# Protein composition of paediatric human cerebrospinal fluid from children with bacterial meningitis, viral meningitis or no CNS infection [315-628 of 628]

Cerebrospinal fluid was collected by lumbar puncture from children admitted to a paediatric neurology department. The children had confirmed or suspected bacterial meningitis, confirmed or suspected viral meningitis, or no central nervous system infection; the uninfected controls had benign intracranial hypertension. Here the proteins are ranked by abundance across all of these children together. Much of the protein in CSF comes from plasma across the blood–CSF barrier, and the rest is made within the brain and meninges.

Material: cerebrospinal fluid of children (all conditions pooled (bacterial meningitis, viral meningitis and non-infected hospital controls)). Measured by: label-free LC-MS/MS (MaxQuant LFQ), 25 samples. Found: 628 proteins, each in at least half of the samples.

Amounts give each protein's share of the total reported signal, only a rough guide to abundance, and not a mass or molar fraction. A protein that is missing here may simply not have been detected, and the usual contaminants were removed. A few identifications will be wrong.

gene name	name	amount (ppm)	seen in
CD5L	CD5 antigen-like	63	25/25
CNTNAP2	Contactin-associated protein-like 2	63	16/25
SPOCK1	Testican-1	63	19/25
PTPRN	Receptor-type tyrosine-protein phosphatase-like N	62	19/25
IL6ST	Interleukin-6 receptor subunit beta	61	24/25
EFEMP2	EGF-containing fibulin-like extracellular matrix protein 2	61	24/25
IGFBP5	Insulin-like growth factor-binding protein 5	60	24/25
PRCP	Lysosomal Pro-X carboxypeptidase	60	21/25
GAP43	Neuromodulin	60	24/25
OLFML3	Olfactomedin-like protein 3	59	23/25
C1RL	Complement C1r subcomponent-like protein	59	25/25
NICOL1	NELL2-interacting cell ontogeny regulator 1	58	21/25
LTBP4	Latent-transforming growth factor beta-binding protein 4	58	23/25
TNFRSF21	Tumor necrosis factor receptor superfamily member 21	57	23/25
CELSR2	Cadherin EGF LAG seven-pass G-type receptor 2	57	24/25
SELENOP	Selenoprotein P	57	24/25
ADGRB2	Adhesion G protein-coupled receptor B2	56	23/25
CTSZ	Cathepsin Z	56	21/25
CSF1	Macrophage colony-stimulating factor 1	56	24/25
FETUB	Fetuin-B	56	23/25
FUCA2	Plasma alpha-L-fucosidase	55	24/25
PRDX2	Peroxiredoxin-2	55	24/25
OMG	Oligodendrocyte-myelin glycoprotein	55	19/25
LYNX1	Ly-6/neurotoxin-like protein 1	54	22/25
TGOLN2	Trans-Golgi network integral membrane protein 2	54	23/25
IGKV2-24/IGKV2D-24	Immunoglobulin kappa variable 2-24	54	15/25
IGLV3-21	Immunoglobulin lambda variable 3-21	53	18/25
PRRT3	Proline-rich transmembrane protein 3	53	21/25
AXL	Tyrosine-protein kinase receptor UFO	53	23/25
CUTA	Protein CutA	52	18/25
IGLV1-47	Immunoglobulin lambda variable 1-47	52	13/25
NRN1	Neuritin	51	22/25
IGFALS	Insulin-like growth factor-binding protein complex acid labile subunit	51	25/25
PFN1	Profilin-1	51	25/25
TPP1	Tripeptidyl-peptidase 1	50	21/25
C16orf89	UPF0764 protein C16orf89	50	23/25
CPVL	Probable serine carboxypeptidase CPVL	50	22/25
SELL	L-selectin	49	23/25
YWHAZ	14-3-3 protein zeta/delta	48	25/25
CDH4	Cadherin-4	48	22/25
GPR37	Prosaposin receptor GPR37	48	18/25
CNTNAP4	Contactin-associated protein-like 4	48	17/25
IGKV2-40/IGKV2D-40/IGKV2-28/…	Immunoglobulin kappa variable 2-40	48	15/25
ATP6AP2	Renin receptor	48	20/25
NPTX2	Neuronal pentraxin-2	47	19/25
DNER	Delta and Notch-like epidermal growth factor-related receptor	47	19/25
ENO1	Alpha-enolase	46	25/25
MEGF10	Multiple epidermal growth factor-like domains protein 10	46	22/25
IGHV1-18	Immunoglobulin heavy variable 1-18	46	20/25
RNASE4	Ribonuclease 4	45	25/25
MMRN2	Multimerin-2	45	25/25
LAMB1	Laminin subunit beta-1	45	23/25
BSG	Basigin	45	20/25
NPDC1	Neural proliferation differentiation and control protein 1	45	24/25
FGL2	Fibroleukin	44	25/25
TCN2	Transcobalamin-2	44	22/25
PLXNB2	Plexin-B2	44	19/25
NUTF2	Nuclear transport factor 2	44	21/25
LAMC1	Laminin subunit gamma-1	43	21/25
PGK1	Phosphoglycerate kinase 1	43	25/25
PTPRF	Receptor-type tyrosine-protein phosphatase F	42	20/25
CTSL	Procathepsin L	42	17/25
SELENBP1	Methanethiol oxidase	42	22/25
CPQ	Carboxypeptidase Q	42	23/25
IGLV4-69	Immunoglobulin lambda variable 4-69	41	22/25
HYOU1	Hypoxia up-regulated protein 1	41	19/25
RGMA	Repulsive guidance molecule A	41	20/25
MAN2A2	Alpha-mannosidase 2x	41	22/25
F10	Coagulation factor X	41	25/25
AEBP1	Adipocyte enhancer-binding protein 1	40	24/25
EFNB2	Ephrin-B2	40	20/25
IGKV1-17	Immunoglobulin kappa variable 1-17	40	23/25
IGKV2-30/IGKV2D-30	Immunoglobulin kappa variable 2-30	40	17/25
SHBG	Sex hormone-binding globulin	40	25/25
LAMA2	Laminin subunit alpha-2	39	24/25
RNASE6	Ribonuclease K6	39	20/25
NRP1	Neuropilin-1	38	25/25
C1QTNF3	Complement C1q tumor necrosis factor-related protein 3	38	20/25
ENO2	Gamma-enolase	37	19/25
MST1/MST1L	Hepatocyte growth factor-like protein	37	25/25
GNPTG	N-acetylglucosamine-1-phosphotransferase subunit gamma	37	20/25
PRAP1	Proline-rich acidic protein 1	37	18/25
APOM	Apolipoprotein M	37	23/25
IGSF21	Immunoglobulin superfamily member 21	37	20/25
PNOC	Prepronociceptin	36	17/25
LBP	Lipopolysaccharide-binding protein	36	25/25
IGLV1-40	Immunoglobulin lambda variable 1-40	36	15/25
CNTN4	Contactin-4	35	21/25
PDIA3	Protein disulfide-isomerase A3	35	24/25
IGKV4-1	Immunoglobulin kappa variable 4-1	35	16/25
GSTP1	Glutathione S-transferase P	35	22/25
CDH8	Cadherin-8	35	22/25
SCRG1	Scrapie-responsive protein 1	34	21/25
HGFAC	Hepatocyte growth factor activator serine protease	34	25/25
PRKCSH	Glucosidase 2 subunit beta	34	23/25
SIAE	Sialate O-acetylesterase	34	16/25
PROCR	Endothelial protein C receptor	33	22/25
APOL1	Apolipoprotein L1	33	24/25
MASP1	Mannan-binding lectin serine protease 1	33	19/25
CPB2	Carboxypeptidase B2	33	21/25
HEXB	Beta-hexosaminidase subunit beta	33	19/25
FMOD	Fibromodulin	33	21/25
THBS2	Thrombospondin-2	32	22/25
GAS6	Growth arrest-specific protein 6	32	22/25
GGH	Gamma-glutamyl hydrolase	32	22/25
ANG	Angiogenin	32	24/25
WFDC2	WAP four-disulfide core domain protein 2	32	21/25
RNASE2	Non-secretory ribonuclease	32	24/25
RGMB	Repulsive guidance molecule B	32	19/25
UBA52/RPS27A/UBB/…	Ubiquitin-ribosomal protein eL40 fusion protein	32	23/25
PTN	Pleiotrophin	31	22/25
ICAM5	Intercellular adhesion molecule 5	31	19/25
SEMA4B	Semaphorin-4B	31	22/25
RTN4RL2	Reticulon-4 receptor-like 2	30	19/25
MOG	Myelin-oligodendrocyte glycoprotein	30	16/25
SPOCK2	Testican-2	30	17/25
ACTA1/ACTC1/ACTG2/…	Actin, alpha skeletal muscle	30	16/25
PLD3	5'-3' exonuclease PLD3	30	18/25
LRRC4B	Leucine-rich repeat-containing protein 4B	29	18/25
AGA	N(4)-(beta-N-acetylglucosaminyl)-L-asparaginase	29	15/25
HBB	Hemoglobin subunit beta	29	20/25
FRRS1L	DOMON domain-containing protein FRRS1L	29	20/25
CANT1	Soluble calcium-activated nucleotidase 1	28	19/25
MRC1	Macrophage mannose receptor 1	28	23/25
MGP	Matrix Gla protein	28	17/25
QPCT	Glutaminyl-peptide cyclotransferase	28	20/25
OAF	Out at first protein homolog	28	21/25
ADA2	Adenosine deaminase 2	28	23/25
MINPP1	Multiple inositol polyphosphate phosphatase 1	28	24/25
CHRDL1	Chordin-like protein 1	27	20/25
C1QTNF4	Complement C1q tumor necrosis factor-related protein 4	27	21/25
IGHV1-3	Immunoglobulin heavy variable 1-3	27	19/25
PODXL2	Podocalyxin-like protein 2	27	24/25
HSPA13	Heat shock 70 kDa protein 13	26	21/25
PRDX1	Peroxiredoxin-1	26	19/25
AP2B1	AP-2 complex subunit beta	26	17/25
EXTL2	Exostosin-like 2	25	20/25
TTN	Titin	25	22/25
IGHV3-64D	Immunoglobulin heavy variable 3-64D	25	16/25
CBLN3	Cerebellin-3	25	17/25
CTSF	Cathepsin F	25	20/25
HSP90B1	Endoplasmin	25	21/25
CTSH	Pro-cathepsin H	25	23/25
SERPINA5	Plasma serine protease inhibitor	24	25/25
FSTL4	Follistatin-related protein 4	24	15/25
PCDHAC2	Protocadherin alpha-C2	24	20/25
PROC	Vitamin K-dependent protein C	24	22/25
NTRK2	BDNF/NT-3 growth factors receptor	24	18/25
ART3	Ecto-ADP-ribosyltransferase 3	23	16/25
SLC3A2	Amino acid transporter heavy chain SLC3A2	23	19/25
FOLR2	Folate receptor beta	23	19/25
PARK7	Parkinson disease protein 7	23	20/25
CALM3/CALM2/CALM1	Calmodulin-3	23	23/25
DPP7	Dipeptidyl peptidase 2	23	15/25
GANAB	Neutral alpha-glucosidase AB	23	21/25
F9	Coagulation factor IX	23	24/25
CYCS	Cytochrome c	23	22/25
OLFM1	Noelin	23	23/25
PCDHGC5	Protocadherin gamma-C5	23	18/25
CPN1	Carboxypeptidase N catalytic chain	23	19/25
DSC2	Desmocollin-2	22	21/25
IGLV3-27	Immunoglobulin lambda variable 3-27	22	17/25
VIM	Vimentin	22	23/25
BCHE	Cholinesterase	22	25/25
PDYN	Proenkephalin-B	22	19/25
APOC2	Apolipoprotein C-II	22	13/25
SMOC1	SPARC-related modular calcium-binding protein 1	22	16/25
EPHA7	Ephrin type-A receptor 7	22	18/25
CAMK2B	Calcium/calmodulin-dependent protein kinase type II subunit beta	21	18/25
COL15A1	Collagen alpha-1(XV) chain	21	22/25
CDH5	Cadherin-5	21	19/25
PTPRR	Receptor-type tyrosine-protein phosphatase R	21	19/25
COTL1	Coactosin-like protein	21	21/25
F13B	Coagulation factor XIII B chain	21	24/25
CDH11	Cadherin-11	20	16/25
GRIA4	Glutamate receptor 4	20	16/25
ATP1A1/ATP1A3/ATP4A	Sodium/potassium-transporting ATPase subunit alpha-1	20	16/25
PCMT1	Protein-L-isoaspartate(D-aspartate) O-methyltransferase	20	19/25
LFNG	Beta-1,3-N-acetylglucosaminyltransferase lunatic fringe	20	18/25
GALNT7	N-acetylgalactosaminyltransferase 7	20	19/25
HLA-C	HLA class I histocompatibility antigen, C alpha chain	20	20/25
MANSC1	MANSC domain-containing protein 1	20	19/25
SLC39A10	Zinc transporter ZIP10	19	16/25
EFNB1	Ephrin-B1	19	19/25
SPOCK3	Testican-3	19	15/25
CLSTN2	Calsyntenin-2	19	18/25
EPHA5	Ephrin type-A receptor 5	19	20/25
GDI1	Rab GDP dissociation inhibitor alpha	19	21/25
CFHR2	Complement factor H-related protein 2	19	24/25
GOLIM4	Golgi integral membrane protein 4	19	22/25
DCC	Netrin receptor DCC	19	18/25
ABCA2	ATP-binding cassette sub-family A member 2	18	13/25
PLXDC1	Plexin domain-containing protein 1	18	19/25
IGHV1-46	Immunoglobulin heavy variable 1-46	18	24/25
DBI	Acyl-CoA-binding protein	18	21/25
XYLT1	Xylosyltransferase 1	18	18/25
HPR	Haptoglobin-related protein	18	22/25
FSTL5	Follistatin-related protein 5	18	19/25
HAVCR2	Hepatitis A virus cellular receptor 2	18	22/25
HEXA	Beta-hexosaminidase subunit alpha	18	18/25
CTSC	Dipeptidyl peptidase 1	17	23/25
ADGRL3	Adhesion G protein-coupled receptor L3	17	20/25
ENO3	Beta-enolase	17	20/25
PRELP	Prolargin	17	18/25
FUCA1	Tissue alpha-L-fucosidase	17	23/25
ACVR1B	Activin receptor type-1B	17	23/25
POSTN	Periostin	16	19/25
HSPA8/HSPA2	Heat shock cognate 71 kDa protein	16	24/25
ISLR2	Immunoglobulin superfamily containing leucine-rich repeat protein 2	16	20/25
CTBS	Di-N-acetylchitobiase	16	17/25
PAPLN	Papilin	16	18/25
COL5A1	Collagen alpha-1(V) chain	16	18/25
THBS1	Thrombospondin-1	16	15/25
LINGO1	Leucine-rich repeat and immunoglobulin-like domain-containing nogo receptor-interacting protein 1	16	17/25
JAM2	Junctional adhesion molecule B	16	18/25
CFL1	Cofilin-1	16	17/25
TGFBR3	Transforming growth factor beta receptor type 3	15	16/25
GPC1	Glypican-1	15	16/25
SEMA6A	Semaphorin-6A	15	17/25
ADAMTS4	A disintegrin and metalloproteinase with thrombospondin motifs 4	15	19/25
CNTN6	Contactin-6	15	17/25
GPR37L1	G-protein coupled receptor 37-like 1	15	16/25
TFRC	Transferrin receptor protein 1	15	24/25
TXN	Thioredoxin	15	21/25
DSG2	Desmoglein-2	15	24/25
BPNT2	Golgi-resident adenosine 3',5'-bisphosphate 3'-phosphatase	15	15/25
FGFR2	Fibroblast growth factor receptor 2	14	13/25
GALNT2	Polypeptide N-acetylgalactosaminyltransferase 2	14	15/25
COL4A1	Collagen alpha-1(IV) chain	14	17/25
CHRD	Chordin	14	16/25
FOLR1	Folate receptor alpha	14	17/25
FSCN1	Fascin	14	22/25
MARCKS	Myristoylated alanine-rich C-kinase substrate	14	17/25
LTBP1	Latent-transforming growth factor beta-binding protein 1	14	16/25
NDRG2	Protein NDRG2	13	18/25
KIT	Mast/stem cell growth factor receptor Kit	13	15/25
IGHV3-72	Immunoglobulin heavy variable 3-72	13	17/25
SGCE	Epsilon-sarcoglycan	12	13/25
TKT	Transketolase	12	20/25
B3GNT2	N-acetyllactosaminide beta-1,3-N-acetylglucosaminyltransferase 2	12	21/25
MEGF9	Multiple epidermal growth factor-like domains protein 9	12	15/25
AJAP1	Adherens junction-associated protein 1	12	13/25
COL4A2	Collagen alpha-2(IV) chain	12	17/25
HTRA1	Serine protease HTRA1	12	18/25
TALDO1	Transaldolase	12	21/25
PCDH9	Protocadherin-9	12	16/25
IGLV2-18	Immunoglobulin lambda variable 2-18	12	17/25
PCDH17	Protocadherin-17	12	19/25
CNTN3	Contactin-3	12	14/25
COL14A1	Collagen alpha-1(XIV) chain	11	17/25
PGAM2	Phosphoglycerate mutase 2	11	18/25
MSN/RDX	Moesin	10	22/25
PTPRK	Receptor-type tyrosine-protein phosphatase kappa	10	13/25
TNR	Tenascin-R	10	15/25
ROBO2	Roundabout homolog 2	10	16/25
SEMA3G	Semaphorin-3G	9.5	17/25
IGSF1	Immunoglobulin superfamily member 1	9.4	16/25
SFRP4	Secreted frizzled-related protein 4	9.4	17/25
NLGN2	Neuroligin-2	9.3	17/25
MANBA	Beta-mannosidase	9.2	14/25
MAN1C1	Mannosyl-oligosaccharide 1,2-alpha-mannosidase IC	9.2	14/25
ADAM11	Disintegrin and metalloproteinase domain-containing protein 11	8.6	15/25
TREM2	Triggering receptor expressed on myeloid cells 2	8.1	15/25
IGKV1-16	Immunoglobulin kappa variable 1-16	8.1	20/25
CDH10	Cadherin-10	8	17/25
GLG1	Golgi apparatus protein 1	8	16/25
NPEPPS/NPEPPSL1	Puromycin-sensitive aminopeptidase	7.9	19/25
LAIR1	Leukocyte-associated immunoglobulin-like receptor 1	7.9	14/25
HSP90AA1	Heat shock protein HSP 90-alpha	7.8	14/25
ICAM2	Intercellular adhesion molecule 2	7.7	21/25
PRG4	Proteoglycan 4	7.6	17/25
SLC38A10	Solute carrier family 38 member 10	7.5	15/25
RCN1	Reticulocalbin-1	7.5	15/25
KLK11	Kallikrein-11	7.4	14/25
CCER2	Coiled-coil domain-containing glutamate-rich protein 2	7.4	19/25
THBS4	Thrombospondin-4	7.3	13/25
SERPINA10	Protein Z-dependent protease inhibitor	7.3	19/25
CD109	CD109 antigen	7.2	20/25
IDS	Iduronate 2-sulfatase	7.2	13/25
CLEC11A	C-type lectin domain family 11 member A	6.9	14/25
ESAM	Endothelial cell-selective adhesion molecule	6.9	15/25
EPHB2	Ephrin type-B receptor 2	6.8	18/25
ADAMTS8	A disintegrin and metalloproteinase with thrombospondin motifs 8	6.7	16/25
NAXE	NAD(P)H-hydrate epimerase	6.7	13/25
FAM20C	Extracellular serine/threonine protein kinase FAM20C	6.6	21/25
CCN2	CCN family member 2	6.5	14/25
STMN1	Stathmin	6.2	13/25
EFCAB14	EF-hand calcium-binding domain-containing protein 14	6.1	14/25
NPTN	Neuroplastin	6	14/25
MENT	Protein MENT	5.9	20/25
YWHAE	14-3-3 protein epsilon	5.8	13/25
GPLD1	Phosphatidylinositol-glycan-specific phospholipase D	5.8	15/25
F13A1	Coagulation factor XIII A chain	5.8	21/25
HEG1	Protein HEG homolog 1	5.6	18/25
PCSK9	Proprotein convertase subtilisin/kexin type 9	5.5	16/25
SLITRK4	SLIT and NTRK-like protein 4	5.5	14/25
CD93	Complement component C1q receptor	5.5	13/25
TIMP4	Metalloproteinase inhibitor 4	5.5	14/25
MGAT1	Alpha-1,3-mannosyl-glycoprotein 2-beta-N-acetylglucosaminyltransferase	5.4	15/25
SORL1	Sortilin-related receptor	5.1	15/25
MANEAL	Glycoprotein endo-alpha-1,2-mannosidase-like protein	5.1	13/25
CORO1A	Coronin-1A	4.9	15/25
RELT	Tumor necrosis factor receptor superfamily member 19L	4.9	16/25
SEMA6D	Semaphorin-6D	4.7	13/25
EFNA1	Ephrin-A1	4.6	14/25
HSPD1	60 kDa heat shock protein, mitochondrial	4.6	22/25
LAMB2	Laminin subunit beta-2	4.4	14/25
CA11	Carbonic anhydrase-related protein 11	4.3	13/25
PLOD1	Procollagen-lysine,2-oxoglutarate 5-dioxygenase 1	4	14/25
IGHD	Immunoglobulin delta heavy chain	3.8	13/25
PCDH10	Protocadherin-10	3.6	16/25
UBE2V2/UBE2V1	Ubiquitin-conjugating enzyme E2 variant 2	3.1	13/25
PRDX6	Peroxiredoxin-6	2.6	13/25
MT3	Metallothionein-3	2.5	19/25